## Human SH-SY5Y cell extract proteins captured by FMR1 5'UTR RNA with 99 CGG repeats versus a GC-rich control RNA

Expanded CGG repeats in the 5' untranslated region of FMR1 mRNA cause fragile X premutation disorders such as FXTAS. Part of the damage comes from repeat-associated non-AUG (RAN) translation, which produces a toxic polyglycine protein, FMRpolyG. To find proteins that recognise the mutant RNA, biotinylated in vitro transcribed RNA was incubated with lysate of human SH-SY5Y neuroblastoma cells and captured on streptavidin beads. The bait was the FMR1 5'UTR carrying about 99 CGG repeats, and the control was a fragment of TMEM107 RNA with similarly high GC content.

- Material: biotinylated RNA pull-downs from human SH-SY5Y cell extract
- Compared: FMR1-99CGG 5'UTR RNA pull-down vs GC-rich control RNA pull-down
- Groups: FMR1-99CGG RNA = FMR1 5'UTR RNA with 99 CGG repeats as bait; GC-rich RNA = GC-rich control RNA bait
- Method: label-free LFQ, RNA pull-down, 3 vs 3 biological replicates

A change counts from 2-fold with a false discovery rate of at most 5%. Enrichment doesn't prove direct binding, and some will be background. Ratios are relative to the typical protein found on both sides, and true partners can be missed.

Of 30 proteins compared, 7 were enriched.

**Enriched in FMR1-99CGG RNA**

| Gene | Name | Factor | Consistent replicates | q |
| --- | --- | --- | --- | --- |
| NCL | Nucleolin | 9-fold | 3/3 | 1e-05 |

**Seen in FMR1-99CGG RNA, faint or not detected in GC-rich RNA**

| Gene name | Name | Replicates detected |
| --- | --- | --- |
| RPL6 | Large ribosomal subunit protein eL6 | 3/3 |
| GRSF1 | G-rich sequence factor 1 | 3/3 |
| HNRNPM | Heterogeneous nuclear ribonucleoprotein M | 3/3 |
| H3C1/H3-5/H3C15/… | Histone H3.1 | 3/3 |
| RPL7A | Large ribosomal subunit protein eL8 | 3/3 |
| RPL15 | Large ribosomal subunit protein eL15 | 3/3 |

Nucleolin, hnRNP M and several large ribosomal subunit proteins bind preferentially to the repeat-containing RNA, as does GRSF1, a factor known to bind G-rich sequences. Binding took place in whole-cell lysate, so nuclear and nucleolar proteins such as nucleolin and histone H3 could reach the RNA even though they may not meet this mRNA in intact cells. Proteins marked as found only with the repeat RNA were not detected in the control pull-downs, which does not mean they cannot bind it at all.